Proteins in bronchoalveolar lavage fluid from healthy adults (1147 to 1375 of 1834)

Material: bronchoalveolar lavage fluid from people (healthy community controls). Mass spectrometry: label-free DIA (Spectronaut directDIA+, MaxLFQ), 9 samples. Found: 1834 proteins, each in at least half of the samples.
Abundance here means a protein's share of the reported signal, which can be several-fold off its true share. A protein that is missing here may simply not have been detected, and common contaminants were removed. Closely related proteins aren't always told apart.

ASS1 [P00966]: 6.5 ppm, found in 7 of 9; RPL5 [P46777]: 6.5 ppm, found in 7 of 9; PURA [Q00577]: 6.5 ppm; ADPRS [Q9NX46]: 6.5 ppm; TRPV2 [Q9Y5S1]: 6.5 ppm, found in 8 of 9; TPD52L2 [O43399]: 6.5 ppm, found in 8 of 9; NAT1 [P18440]: 6.5 ppm, found in 8 of 9; RP2 [O75695]: 6.5 ppm; APMAP [Q9HDC9]: 6.5 ppm, found in 8 of 9; SNX6 [Q9UNH7]: 6.5 ppm, found in 8 of 9; PRDX3 [P30048]: 6.4 ppm, found in 8 of 9; COLEC12 [Q5KU26]: 6.4 ppm, found in 7 of 9; NUBP1 [P53384]: 6.4 ppm, found in 8 of 9; MSRA [Q9UJ68]: 6.4 ppm, found in 8 of 9; AGL [P35573]: 6.4 ppm; NPLOC4 [Q8TAT6]: 6.4 ppm, found in 7 of 9; CASP8 [Q14790]: 6.4 ppm, found in 7 of 9; SRSF1 [Q07955]: 6.3 ppm, found in 8 of 9; MTAP [Q13126]: 6.3 ppm; DPEP2 [Q9H4A9]: 6.3 ppm; LGALS9 [O00182]: 6.3 ppm, found in 8 of 9; CFP [P27918]: 6.3 ppm; SFPQ [P23246]: 6.3 ppm, found in 8 of 9; PPCS [Q9HAB8]: 6.3 ppm, found in 7 of 9; EHD1 [Q9H4M9]: 6.2 ppm; HSPBP1 [Q9NZL4]: 6.2 ppm, found in 6 of 9; FMOD [Q06828]: 6.2 ppm, found in 6 of 9; NCEH1 [Q6PIU2]: 6.2 ppm, found in 8 of 9.
RABGGTB [P53611]: 6.2 ppm, found in 8 of 9; STX7 [O15400]: 6.2 ppm; MMP9 [P14780]: 6.2 ppm; GNAQ [P50148]: 6.1 ppm; PITHD1 [Q9GZP4]: 6.1 ppm; TNC [P24821]: 6 ppm; ATP1B3 [P54709]: 6 ppm, found in 7 of 9; UNC119B [A6NIH7]: 6 ppm, found in 5 of 9; GLB1 [P16278]: 6 ppm, found in 8 of 9; GALNT7 [Q86SF2]: 6 ppm, found in 8 of 9; MYADM [Q96S97]: 6 ppm, found in 6 of 9; PTPRF [P10586]: 6 ppm, found in 8 of 9; DAB2 [P98082]: 6 ppm, found in 7 of 9; ELAVL1 [Q15717]: 6 ppm, found in 8 of 9; PEA15 [Q15121]: 5.9 ppm; RSPH4A [Q5TD94]: 5.9 ppm, found in 5 of 9; DDX1 [Q92499]: 5.9 ppm, found in 8 of 9; PABPC4 [Q13310]: 5.9 ppm, found in 8 of 9; DUSP3 [P51452]: 5.9 ppm, found in 6 of 9; SLC25A24 [Q6NUK1]: 5.9 ppm; RETN [Q9HD89]: 5.9 ppm, found in 7 of 9; UAP1 [Q16222]: 5.9 ppm, found in 8 of 9; DAG1 [Q14118]: 5.9 ppm; DDOST [P39656]: 5.9 ppm, found in 7 of 9; OSCP1 [Q8WVF1]: 5.9 ppm, found in 8 of 9; ANP32B [Q92688]: 5.9 ppm, found in 6 of 9; PSMD13 [Q9UNM6]: 5.9 ppm, found in 5 of 9; NME7 [Q9Y5B8]: 5.9 ppm.
TMBIM1 [Q969X1]: 5.8 ppm, found in 8 of 9; TACSTD2 [P09758]: 5.8 ppm, found in 8 of 9; ADA2 [Q9NZK5]: 5.8 ppm; PTPRS [Q13332]: 5.8 ppm; HS1BP3 [Q53T59]: 5.8 ppm; PRPF19 [Q9UMS4]: 5.8 ppm, found in 8 of 9; MYOF [Q9NZM1]: 5.8 ppm; S100A16 [Q96FQ6]: 5.8 ppm; NECTIN2 [Q92692]: 5.8 ppm; FSCN1 [Q16658]: 5.8 ppm, found in 8 of 9; ERAP1 [Q9NZ08]: 5.8 ppm; UBA3 [Q8TBC4]: 5.7 ppm, found in 7 of 9; RPIA [P49247]: 5.7 ppm, found in 8 of 9; PROZ [P22891]: 5.7 ppm, found in 7 of 9; BTK [Q06187]: 5.7 ppm, found in 8 of 9; STXBP2 [Q15833]: 5.7 ppm; SHTN1 [A0MZ66]: 5.7 ppm, found in 7 of 9; PTPN11 [Q06124]: 5.7 ppm; PTBP1 [P26599]: 5.6 ppm; SEC23B [Q15437]: 5.6 ppm, found in 8 of 9; SRSF7 [Q16629]: 5.6 ppm, found in 6 of 9; NAPRT [Q6XQN6]: 5.6 ppm; ILF2 [Q12905]: 5.5 ppm, found in 7 of 9; MAN1A1 [P33908]: 5.5 ppm, found in 7 of 9; SORT1 [Q99523]: 5.5 ppm, found in 7 of 9; BOLA2 [Q9H3K6]: 5.5 ppm, found in 8 of 9; AP2M1 [Q96CW1]: 5.5 ppm, found in 7 of 9; EPHX2 [P34913]: 5.5 ppm, found in 7 of 9.
GPRC5C [Q9NQ84]: 5.5 ppm; MANF [P55145]: 5.5 ppm, found in 6 of 9; BCHE [P06276]: 5.5 ppm, found in 8 of 9; NIT1 [Q86X76]: 5.5 ppm, found in 7 of 9; MINDY3 [Q9H8M7]: 5.5 ppm, found in 7 of 9; TIPRL [O75663]: 5.5 ppm, found in 8 of 9; DCUN1D1 [Q96GG9]: 5.5 ppm; STK24 [Q9Y6E0]: 5.4 ppm, found in 6 of 9; BDH2 [Q9BUT1]: 5.4 ppm, found in 8 of 9; RENBP [P51606]: 5.4 ppm, found in 7 of 9; POLR2H [P52434]: 5.4 ppm; YKT6 [O15498]: 5.3 ppm, found in 8 of 9; LCAT [P04180]: 5.3 ppm, found in 7 of 9; HNRNPL [P14866]: 5.3 ppm, found in 8 of 9; IPO5 [O00410]: 5.3 ppm, found in 6 of 9; ME2 [P23368]: 5.3 ppm, found in 8 of 9; EPB41L1 [Q9H4G0]: 5.3 ppm, found in 8 of 9; OXSR1 [O95747]: 5.3 ppm, found in 7 of 9; HCK [P08631]: 5.3 ppm, found in 7 of 9; BANF1 [O75531]: 5.3 ppm, found in 7 of 9; THOP1 [P52888]: 5.2 ppm; OLFM1 [Q99784]: 5.2 ppm; SCIN [Q9Y6U3]: 5.2 ppm, found in 8 of 9; EIF4G1 [Q04637]: 5.2 ppm; ACP2 [P11117]: 5.2 ppm; CCT6A [P40227]: 5.2 ppm, found in 8 of 9; PSMC1 [P62191]: 5.2 ppm, found in 5 of 9; RAB13 [P51153]: 5.2 ppm, found in 6 of 9.
SORD [Q00796]: 5.2 ppm, found in 7 of 9; PHYHD1 [Q5SRE7]: 5.2 ppm, found in 7 of 9; GSPT1 [P15170]: 5.2 ppm; GOT2 [P00505]: 5.1 ppm, found in 8 of 9; ARRDC1 [Q8N5I2]: 5.1 ppm, found in 7 of 9; DENR [O43583]: 5.1 ppm, found in 8 of 9; EPDR1 [Q9UM22]: 5.1 ppm; ARSA [P15289]: 5.1 ppm; DNAJB13 [P59910]: 5.1 ppm, found in 8 of 9; SEPTIN2 [Q15019]: 5.1 ppm, found in 7 of 9; PRDX4 [Q13162]: 5.1 ppm, found in 7 of 9; TMED2 [Q15363]: 5.1 ppm, found in 5 of 9; DOK2 [O60496]: 5.1 ppm, found in 7 of 9; PLXNB2 [O15031]: 5 ppm; SELENOP [P49908]: 5 ppm; MYO1C [O00159]: 5 ppm, found in 7 of 9; HYOU1 [Q9Y4L1]: 5 ppm, found in 8 of 9; PHB1 [P35232]: 5 ppm, found in 8 of 9; THTPA [Q9BU02]: 5 ppm, found in 8 of 9; CLIC3 [O95833]: 5 ppm; LAMP3 [Q9UQV4]: 5 ppm, found in 6 of 9; SPTAN1 [Q13813]: 4.9 ppm; EPRS1 [P07814]: 4.9 ppm, found in 8 of 9; CST1 [P01037]: 4.9 ppm, found in 8 of 9; IGHV3-53 [P01767]: 4.9 ppm, found in 7 of 9; MYO6 [Q9UM54]: 4.9 ppm, found in 7 of 9; CFAP52 [Q8N1V2]: 4.9 ppm; MNDA [P41218]: 4.9 ppm, found in 7 of 9.
CLIC2 [O15247]: 4.9 ppm, found in 7 of 9; HADHA [P40939]: 4.9 ppm, found in 8 of 9; CD36 [P16671]: 4.9 ppm, found in 7 of 9; SQOR [Q9Y6N5]: 4.9 ppm, found in 8 of 9; SIRPB1 [O00241]: 4.9 ppm, found in 8 of 9; LRRC57 [Q8N9N7]: 4.9 ppm, found in 7 of 9; CIRBP [Q14011]: 4.9 ppm, found in 5 of 9; EIF3I [Q13347]: 4.9 ppm, found in 8 of 9; MYH14 [Q7Z406]: 4.9 ppm; NAGLU [P54802]: 4.8 ppm, found in 8 of 9; CTBS [Q01459]: 4.8 ppm, found in 8 of 9; POF1B [Q8WVV4]: 4.8 ppm, found in 6 of 9; SENP8 [Q96LD8]: 4.8 ppm, found in 8 of 9; H6PD [O95479]: 4.8 ppm; RAB3D [O95716]: 4.7 ppm, found in 7 of 9; PFDN2 [Q9UHV9]: 4.7 ppm, found in 7 of 9; ARAP1 [Q96P48]: 4.7 ppm, found in 7 of 9; GDA [Q9Y2T3]: 4.7 ppm, found in 7 of 9; CAP2 [P40123]: 4.7 ppm, found in 7 of 9; AIDA [Q96BJ3]: 4.7 ppm; IGHV3-23 [P01764]: 4.7 ppm, found in 8 of 9; NHERF2 [Q15599]: 4.7 ppm; CDH5 [P33151]: 4.6 ppm, found in 7 of 9; GORASP2 [Q9H8Y8]: 4.6 ppm, found in 8 of 9; RPS2 [P15880]: 4.6 ppm, found in 6 of 9; ACO2 [Q99798]: 4.6 ppm, found in 7 of 9; BZW1 [Q7L1Q6]: 4.6 ppm, found in 5 of 9; APBB1IP [Q7Z5R6]: 4.6 ppm, found in 7 of 9.
PAK1 [Q13153]: 4.6 ppm, found in 7 of 9; MPI [P34949]: 4.6 ppm, found in 8 of 9; PLCB3 [Q01970]: 4.6 ppm, found in 7 of 9; EIF2S3 [P41091]: 4.5 ppm; CSF1R [P07333]: 4.5 ppm, found in 8 of 9; CARS1 [P49589]: 4.5 ppm, found in 7 of 9; TOR1AIP1 [Q5JTV8]: 4.5 ppm, found in 5 of 9; EHD2 [Q9NZN4]: 4.5 ppm; ECI1 [P42126]: 4.5 ppm, found in 7 of 9; NCCRP1 [Q6ZVX7]: 4.5 ppm, found in 7 of 9; USP7 [Q93009]: 4.5 ppm; ACAT2 [Q9BWD1]: 4.5 ppm, found in 7 of 9; DDX17 [Q92841]: 4.5 ppm, found in 8 of 9; MASP1 [P48740]: 4.5 ppm, found in 7 of 9; RHOC [P08134]: 4.5 ppm, found in 5 of 9; CAB39 [Q9Y376]: 4.4 ppm, found in 8 of 9; UQCRC1 [P31930]: 4.4 ppm, found in 7 of 9; UBLCP1 [Q8WVY7]: 4.4 ppm, found in 7 of 9; LGMN [Q99538]: 4.4 ppm; ENPP2 [Q13822]: 4.4 ppm; APIP [Q96GX9]: 4.4 ppm; TPMT [P51580]: 4.4 ppm, found in 7 of 9; ARMT1 [Q9H993]: 4.4 ppm, found in 7 of 9; APRT [P07741]: 4.4 ppm, found in 8 of 9; VPS26B [Q4G0F5]: 4.4 ppm, found in 7 of 9; MFAP4 [P55083]: 4.4 ppm, found in 5 of 9; HPCAL1 [P37235]: 4.3 ppm, found in 5 of 9; MYO1D [O94832]: 4.3 ppm, found in 7 of 9.
PTPRG [P23470]: 4.3 ppm, found in 7 of 9; PSMC6 [P62333]: 4.3 ppm, found in 6 of 9; LMNB1 [P20700]: 4.3 ppm, found in 8 of 9; PHB2 [Q99623]: 4.3 ppm, found in 7 of 9; TCEA1 [P23193]: 4.3 ppm, found in 6 of 9; KHDRBS1 [Q07666]: 4.2 ppm, found in 6 of 9; GNAI3 [P08754]: 4.2 ppm, found in 6 of 9; CRYM [Q14894]: 4.2 ppm, found in 8 of 9; RAP1A [P62834]: 4.2 ppm, found in 7 of 9; ALDH7A1 [P49419]: 4.2 ppm; DNAJB1 [P25685]: 4.2 ppm, found in 6 of 9; FCGR1A [P12314]: 4.2 ppm, found in 8 of 9; CFHR2 [P36980]: 4.2 ppm, found in 8 of 9; CACNA2D2 [Q9NY47]: 4.2 ppm; USP15 [Q9Y4E8]: 4.2 ppm; ACP3 [P15309]: 4.2 ppm, found in 8 of 9; CDH13 [P55290]: 4.1 ppm, found in 8 of 9; MCEMP1 [Q8IX19]: 4.1 ppm, found in 6 of 9; FABP6 [P51161]: 4.1 ppm, found in 6 of 9; ATP8B1 [O43520]: 4.1 ppm, found in 7 of 9; ATP5MG [O75964]: 4.1 ppm, found in 5 of 9; PPM1A [P35813]: 4.1 ppm, found in 8 of 9; RAB27B [O00194]: 4.1 ppm, found in 6 of 9; TPK1 [Q9H3S4]: 4.1 ppm, found in 7 of 9; TSG101 [Q99816]: 4.1 ppm, found in 8 of 9; CTSA [P10619]: 4.1 ppm, found in 6 of 9; ERICH3 [Q5RHP9]: 4.1 ppm, found in 7 of 9; ABR [Q12979]: 4.1 ppm, found in 6 of 9.
NASP [P49321]: 4.1 ppm, found in 6 of 9; IGHV2-26 [A0A0B4J1V2]: 4 ppm, found in 8 of 9; LANCL1 [O43813]: 4 ppm, found in 5 of 9; C1QBP [Q07021]: 4 ppm, found in 6 of 9; IFI35 [P80217]: 4 ppm, found in 7 of 9.